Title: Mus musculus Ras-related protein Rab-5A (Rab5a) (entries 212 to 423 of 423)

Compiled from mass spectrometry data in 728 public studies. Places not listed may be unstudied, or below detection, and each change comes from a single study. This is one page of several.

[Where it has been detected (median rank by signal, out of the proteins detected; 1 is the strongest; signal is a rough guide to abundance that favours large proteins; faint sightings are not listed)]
• pulmonary artery smooth muscle cells; no. 1200 of 2200 (1 study)
• Hoxb8 progenitor cells; no. 1800 of 4800 (1 study)
• CD8+ T cells; no. 2100 of 6600 (13 studies, middle half 1500 to 2300)
• CD4+ T cells; no. 2200 of 7100 (6 studies, 1500 to 3500)
• bone marrow-derived dendritic cells; no. 1400 of 2900 (2 studies, 1200 to 1600)
• oocytes and preimplantation embryos; no. 1400 of 2600 (1 study)
• quadriceps muscle; no. 1800 of 4700 (2 studies, 920 to 2700)
• heart left ventricle; no. 1800 of 4600 (4 studies, 1500 to 2200)
• peripheral nerve; no. 1500 of 2900 (1 study)
• iKras PDAC cells; no. 1900 of 5100 (1 study)
• osteoclasts; no. 1600 of 3400 (1 study)
• blood myeloid cells; no. 2100 of 6000 (1 study)
• epididymal white adipose tissue; no. 2000 of 5500 (4 studies, 1200 to 2800)
• J774A.1 cells; no. 2100 of 5900 (1 study)
• CT26 cells; no. 1300 of 2100 (1 study)
• adipose tissue; no. 2300 of 6500 (1 study)
• naive CD8+ T cells; no. 1900 of 4700 (2 studies, 1400 to 2500)
• intestinal organoids; no. 1900 of 4600 (3 studies, 1700 to 2600)
• fibroblasts; no. 2300 of 6400 (2 studies, 1500 to 3000)
• immortalized macrophages; no. 1700 of 3400 (2 studies, 1000 to 2400)
• lung tumor; no. 2000 of 5000 (2 studies, 1900 to 2200)
• AML12 cells; no. 1800 of 4100 (3 studies, 1500 to 2000)
• kidney cortex; no. 1200 of 1800 (1 study)
• Th2 cells; no. 2500 of 7200 (2 studies, 1300 to 3600)
• natural killer cells; no. 2000 of 4600 (2 studies, 1100 to 2900)
• sperm; no. 1900 of 4200 (3 studies, 680 to 2300)
• C2C12 cells; no. 2300 of 6100 (2 studies, 1500 to 3100)
• aortic root; no. 1500 of 2400 (1 study)
• MIN6 cells; no. 2700 of 8300 (1 study)
• tail tendon; no. 1400 of 2300 (1 study)
• peritoneal exudate cells; no. 2100 of 4700 (1 study)
• testis; no. 2300 of 5900 (7 studies, 200 to 3600)
• bone marrow neutrophils; no. 1900 of 4100 (2 studies, 1500 to 2400)
• Pfa1 embryonic fibroblasts; no. 1600 of 2800 (1 study)
• activated CD4+ T cells; no. 2100 of 4600 (2 studies, 1000 to 3100)
• liver sinusoidal endothelial cells; no. 2500 of 6500 (1 study)
• NSC-34 cells; no. 2400 of 6300 (1 study)
• gastruloids; no. 2200 of 5000 (1 study)
• skin fibroblasts; no. 2200 of 5400 (1 study)
• lung neutrophils; no. 2000 of 4000 (2 studies, 1600 to 2300)
• ovary; no. 2600 of 6900 (2 studies, 2300 to 2900)
• lung adenocarcinoma cells; no. 2300 of 5500 (1 study)
• kidney abscess (Mus musculus with Staphylococcus aureus); no. 1400 of 2100 (1 study)
• mIMCD-3 cells; no. 2300 of 5100 (2 studies, 2000 to 2500)
• tibialis anterior muscle; no. 1700 of 3000 (1 study)
• cortico-hippocampal neurons; no. 2000 of 3800 (1 study)
• CLU177 cells; no. 2100 of 4100 (1 study)
• E0771 cells; no. 2500 of 6000 (1 study)
• rectus femoris muscle; no. 1700 of 2700 (1 study)
• synovial fluid cells; no. 1900 of 3100 (1 study)
• colon epithelial cells; no. 2300 of 4700 (5 studies, 610 to 2900)
• spermatogonia; no. 2900 of 7300 (1 study)
• retinal progenitor cells; no. 2300 of 4700 (1 study)
• MPC3 cells; no. 1700 of 2500 (1 study)
• lymph node T cells; no. 2900 of 7000 (1 study)
• bone marrow pro/pre-B cells; no. 2200 of 4200 (1 study)
• naive CD4+ T cells; no. 2100 of 3800 (3 studies, 1500 to 2200)
• MH22a cells; no. 2800 of 6300 (1 study)
• head; no. 2700 of 5800 (1 study)
• cortical thymic epithelial cells; no. 1900 of 2900 (1 study)
• RAW264.7 cells; no. 2500 of 4900 (5 studies, 130 to 3000)
• blood basophils; no. 2200 of 3700 (1 study)
• anterior presomitic mesoderm; no. 3200 of 7500 (1 study)
• Y1 cells; no. 2100 of 3400 (1 study)
• somites; no. 3200 of 7500 (1 study)
• spinal cord neural stem cells; no. 2800 of 5400 (1 study)
• BMA3.1A7 cells; no. 2800 of 5500 (1 study)
• induced regulatory T cells; no. 2300 of 3800 (1 study)
• Th17 cells; no. 2600 of 4600 (2 studies, 1800 to 3400)
• posterior presomitic mesoderm; no. 3300 of 7400 (1 study)
• femur; no. 3100 of 6200 (1 study)
• T-cell blasts; no. 2500 of 4100 (1 study)
• immortalized bone marrow-derived macrophages; no. 2900 of 5400 (2 studies, 2800 to 2900)
• B cells; no. 3300 of 6800 (2 studies, 2900 to 3700)
• B16-F10 cells; no. 3500 of 7400 (1 study)
• calvaria; no. 2700 of 4600 (1 study)
• embryo head; no. 3500 of 7400 (1 study)
• NCU10K cells; no. 2400 of 3600 (1 study)
• forearm bone; no. 3300 of 6400 (1 study)
• Ba/F3 cells; no. 3100 of 5700 (1 study)
• N9 microglia; no. 3300 of 6300 (1 study)
• alveolar type 2 cells; no. 2600 of 3700 (1 study)
• bone marrow monocytes; no. 2700 of 4100 (1 study)
• pelvis; no. 3300 of 6100 (1 study)
• pluripotent stem cells; no. 3500 of 7000 (1 study)
• MutuDC cells; no. 3400 of 6400 (1 study)
• round spermatids; no. 3100 of 5200 (1 study)
• cecum; no. 2800 of 4200 (1 study)
• AML cells; no. 3300 of 5600 (1 study)
• B16 cells; no. 3400 of 5600 (1 study)
• LLC cells; no. 3500 of 5500 (1 study)
• blood progenitor cells; no. 4300 of 8300 (1 study)
• ML-1 cells; no. 4100 of 7000 (1 study)
• preosteoclasts; no. 3700 of 5600 (1 study)
• bone marrow inflammatory monocytes; no. 4500 of 6700 (1 study)

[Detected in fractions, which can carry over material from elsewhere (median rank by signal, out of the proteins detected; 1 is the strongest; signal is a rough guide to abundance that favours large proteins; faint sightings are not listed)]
• bone marrow, membranes; no. 210 of 8500 (1 study)
• heart left ventricle, soluble fraction; no. 200 of 3800 (1 study)
• blood serum, LDL; no. 80 of 400 (1 study)
• striatum, synaptosomes; no. 420 of 7800 (1 study)
• B16-F10 cells, extracellular vesicles; no. 180 of 1300 (1 study)
• blood serum, chylomicrons; no. 88 of 320 (1 study)
• brain microvessels, microvascular fragments; no. 520 of 9100 (1 study)
• cerebral cortex, cytosol; no. 520 of 8200 (1 study)
• cultured cancer cell lines, extracellular vesicles; no. 220 of 1400 (1 study)
• small intestinal epithelial cells, membranes; no. 480 of 6400 (1 study)
• hippocampus, cytosol; no. 530 of 7800 (1 study)
• prefrontal cortex, synaptic membranes; no. 340 of 3100 (1 study)
• hepatic stellate cells, membranes; no. 390 of 3900 (1 study)
• bone marrow-derived macrophages, phagosomes; no. 320 of 2100 (1 study)
• cerebral cortex, synaptic membranes; no. 250 of 1100 (1 study)
• dermal microvascular endothelial cells, extracellular vesicles; no. 470 of 3300 (1 study)
• E0771 LM2 cells, plasma membrane; no. 500 of 3300 (1 study)
• striatum, synaptic membranes; no. 450 of 2700 (2 studies, 430 to 470)
• hippocampus, synaptic membranes; no. 470 of 2900 (1 study)
• bone marrow-derived dendritic cells, phagosomes; no. 420 of 2300 (1 study)
• brain, extracellular vesicles; no. 340 of 1200 (4 studies, 260 to 450)
• hippocampus, synaptosomes; no. 700 of 5000 (3 studies, 640 to 860)
• GT1-7 cells, mitochondria; no. 590 of 3400 (1 study)
• hippocampus, P2 membrane fraction; no. 540 of 2900 (1 study)
• cerebral cortex, synaptoneurosomes; no. 750 of 5500 (2 studies, 520 to 980)
• cerebellum, synaptic membranes; no. 570 of 3000 (1 study)
• heart, membranes; no. 750 of 4900 (1 study)
• stem cells, chromatin; no. 740 of 4300 (1 study)
• brain, synaptic vesicles; no. 640 of 3100 (1 study)
• liver, mitochondria; no. 610 of 2700 (1 study)
• brain, myelin; no. 470 of 1600 (1 study)
• liver, cytoplasm; no. 970 of 6600 (1 study)
• brain endothelial cells, extracellular vesicles; no. 840 of 4900 (1 study)
• brain, membranes; no. 760 of 4000 (2 studies, 460 to 1100)
• GT1-7 cells, light organelle pellet; no. 720 of 3500 (1 study)
• brain and spinal cord, myelin; no. 820 of 4400 (1 study)
• lung, extracellular vesicles; no. 640 of 2600 (1 study)
• cerebral cortex, synaptosomes; no. 1000 of 6400 (2 studies, 650 to 1400)
• cortical neuron neurites, neurites; no. 860 of 4500 (1 study)
• brain, mitochondria; no. 720 of 3100 (1 study)
• embryonic fibroblasts, membranes; no. 810 of 3700 (1 study)
• retina, membranes; no. 870 of 4200 (1 study)
• cortical neuron soma, soma; no. 1000 of 5800 (1 study)
• frontal cortex, synaptosomes; no. 760 of 3100 (1 study)
• hippocampus, FACS-sorted mossy fiber synaptosomes; no. 680 of 2400 (1 study)
• bone marrow neutrophils, neutrophil extracellular traps (Mus musculus with SFTS virus); no. 940 of 4200 (1 study)
• mesothelial cells, membranes; no. 1200 of 6000 (1 study)
• skeletal muscle, soluble fraction; no. 850 of 3100 (1 study)
• inferior colliculus, synaptosome-enriched P2 fraction; no. 1100 of 4700 (1 study)
• gonadal white adipocytes, culture medium; no. 1300 of 6900 (1 study)
• T-cell blasts, exosomes; no. 960 of 3500 (1 study)
• bone marrow neutrophils, neutrophil extracellular traps; no. 1200 of 4600 (1 study)
• embryonic stem cells, nucleus; no. 1200 of 4200 (1 study)
• pancreas, soluble fraction; no. 1100 of 4000 (1 study)
• MH-S cells, extracellular vesicles; no. 1200 of 4300 (1 study)
• C2C12 cells, cytoplasm; no. 1500 of 6900 (1 study)
• spinal cord, insoluble fraction; no. 1100 of 3800 (1 study)
• bone marrow, cytoplasm; no. 2100 of 8000 (1 study)

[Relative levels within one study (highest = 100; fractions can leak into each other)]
• brain 100, kidney 60, liver 48
• morula 100, 8-cell embryo 77, blastocyst 67, 4-cell embryo 66, down to late 1-cell embryo 50
• tendon 100, muscle-tendon junction 46, skeletal muscle 37
• cultured microglia 100, microglia 69, BV-2 cells 47
• brain 100, kidney 44, liver 34
• brain 100, lung 59, stomach 55, subcutaneous white adipose tissue 54, down to small intestine 18
• fractions of 4T1 cells: small extracellular vesicles 100, large extracellular vesicles 84, 2800 g pellet 73, blebbisomes 30, down to motile vesicles 20

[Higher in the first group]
• splenic follicular B cells from mice, sorted and activated in culture with anti-IgM and IL-4 for 24 h | Myc knockout vs control | 1.6x (n=3)
• aorta segments of adult male Ldlr-/- mice | angiotensin II infusion vs saline | 2x (n=48)
• primary CD4+ T cells from mice transduced with an empty vector | CD3/CD28 activation for 24 h vs non-stimulated, empty vector | 1.7x (n=4)
• mouse EPP2 pancreatic cancer cells with doxycycline-induced Cas9 | 50 nM rapamycin (40 h) vs DMSO in Elp3 knockout cells | 1.5x (n=5)
• Percoll-purified mitochondria from hearts of mice | Mterf4 knockout vs control | 1.8x (n=4)
• neutrophils differentiated from mouse Hoxb8 cells for 4 days vs mouse Hoxb8 cell-derived progenitors, before differentiation | day 4 neutrophils vs day 0 progenitors, control cells | 2.5x (n=3)
• mini-gut organoids grown from mouse Lgr5+ intestinal stem cells in Matrigel | differentiated enterocyte-like state (Wnt inhibition with IWP-2) vs crypt-like state (Wnt stimulation with CHIR99021) | 1.5x (n=3)
• mini-gut organoids grown in Matrigel from mouse Lgr5+ intestinal stem cells | differentiated (Wnt inhibition, IWP-2) vs crypt-like (Wnt stimulation, CHIR99021) | 1.6x (n=3)
• whole lenses of postnatal day 30 C57BL/6J mice vs whole lenses of postnatal day 1 C57BL/6J mice | postnatal day 30 vs postnatal day 1, wild type | 1.4x (n=3)
• cytoplasmic fraction of livers from 3-month-old C57BL/6 mice | hepatocyte-specific Atg7 knockout vs control | 1.5x
• mouse embryonic fibroblast (MEF) cells | osmotic stress (sucrose 450 mosm/L, 24 h) vs control medium, both mock transfected | 1.7x (n=5)
• mouse embryonic fibroblast (MEF) cells | osmotic stress (sucrose 450 mosm/L, 24 h) vs control medium, both Bpgm knockdown | 1.5x (n=5)
• mouse mIMCD3 inner medullary collecting duct cells | Fbxw7 knockout vs wild type | 1.5x (n=6)
• mouse EO771.ML1 mammary tumour cells | tetrathiomolybdate (48 h) vs untreated | 1.3x
• primary hepatocytes isolated from liver of adult male C57BL/6NTac mice and 2D-cultured vs liver of adult male C57BL/6NTac mice | 24 h 2D culture of primary hepatocytes vs whole liver | 3.3x (n=8)
• primary myoblasts isolated from mouse gastrocnemius muscle and expanded in culture | ERK inhibitor (24 h) vs DMSO | 1.7x (n=3)
• phagosomes isolated from RAW264.7 mouse macrophages | IFN-γ activation vs resting | 2.2x (n=3)

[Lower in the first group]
• brown adipose tissue of mice | 12 weeks high-fat diet vs chow diet, in wild type | 1.5x (n=4)
• mouse embryonic fibroblasts and early iPSC colonies during reprogramming with Yamanaka factors | day 3 vs day 0 of reprogramming, wild-type | 1.7x (n=3)
• mouse embryonic fibroblasts and early iPSC colonies during reprogramming with Yamanaka factors | day 3 vs day 0 of reprogramming, CYLD-deficient | 1.6x (n=3)
• mouse embryonic stem cell-derived gastruloids | 72 h vs 0 h | 1.6x (n=3)
• mouse embryonic stem cell-derived gastruloids | 96 h vs 0 h | 1.8x (n=3)
• mouse embryonic stem cell-derived gastruloids | 120 h vs 0 h | 1.6x (n=3)
• kidney of male mice | ischemia-reperfusion injury vs sham, both on methionine-deprived diet | 1.7x (n=3)
• kidney of male mice | methionine-deprived diet vs control diet, both after ischemia-reperfusion injury | 1.6x (n=3)
• liver of C57BL/6N-background mice | Apc/Smad4 intestinal cancer cachexia vs wild-type littermates, females | 1.7x (n=2)
• liver of C57BL/6N-background mice | Apc/Smad4 intestinal cancer cachexia vs wild-type littermates, males | 2.7x (n=2)
• liver of BALB/c nude mice | SEKI melanoma xenograft cachexia vs tumour-free controls, females | 1.6x (n=2)
• liver of BALB/c nude mice | SEKI melanoma xenograft cachexia vs tumour-free controls, males | 4.2x (n=2)
• skin of mice | skin incision vs sham | 1.6x (n=3)
• sorted male germ cells from mouse testis | early pachytene vs zygotene spermatocytes | 1.6x (n=3)
• sorted male germ cells from mouse testis | early diplotene vs late pachytene spermatocytes | quantified only in Late pachytene (n=3)

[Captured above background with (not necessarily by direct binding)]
• streptavidin pull-downs of V5-FZD4-BioID from mouse bEnd.3 brain endothelial cells vs streptavidin pull-downs of GFP-BioID from mouse bEnd.3 brain endothelial cells | FZD4-BioID pull-down vs GFP-BioID pull-down | quantified only in FZD4 bait (n=2)
• EU-RNA click-chemistry pull-downs from mouse embryonic stem cells | EU-labelled vs no-EU control, 6 h of NANOG degradation | quantified only in EU 6 h (n=3)
• streptavidin pull-downs from medial forebrain bundle of adult mice with APEX2 expressed in dopaminergic neurons | APEX2 labeling vs APEX2-negative control | 2.8x (n=4)
• streptavidin pull-downs from ventral midbrain of adult mice with APEX2 expressed in dopaminergic neurons | APEX2 labeling vs APEX2-negative control | 6.4x (n=4)

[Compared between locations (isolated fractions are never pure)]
• extracellular vesicles from mouse 4T1 breast cancer cells | MoVes vs small EVs | 4x lower (n=3)
• extracellular vesicles from mouse 4T1 breast cancer cells | MoVes vs large EVs | 4.4x lower (n=3)
• Mus musculus | isolated brain endothelial cells vs full brain tissue | 2.7x lower (n=4)
• Mus musculus | kidney vs brain | 1.7x lower (n=2)
• Mus musculus | kidney vs brain | 2.3x lower (n=2)
• Mus musculus | liver vs brain | 2.1x lower (n=2)
• Mus musculus | liver vs brain | 2.9x lower (n=2)
• Mus musculus nuclear extract | lung vs liver, ZT7 | 3x higher (n=3)
• mouse neural stem cells | nucleus vs whole cell input | 1.7x lower (n=4)
• Mus musculus T-cell blasts | TIS vs parental cell lysate | 4.7x higher (n=3)
• Mus musculus T-cell blasts | exosomes vs parental cell lysate | 6.9x higher (n=3)
• Mus musculus T-cell blasts | TIS vs parental cell lysate | 3.3x higher (n=3)
• Mus musculus T-cell blasts | exosomes vs parental cell lysate | 8.4x higher (n=3)
• soleus muscle of mice, dissected into parts | tendon vs central muscle | 2.6x higher (n=4)
• soleus muscle of mice, dissected into parts | tendon vs muscle-tendon junction | 2.1x higher (n=4)

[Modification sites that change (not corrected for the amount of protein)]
• S193 phosphorylation (Q9CQD1): quiescent primary lung fibroblasts from mice, grown to confluence in culture | 32 °C vs 37 °C, both in 350 mOsm/l medium | 3.6x lower (n=2)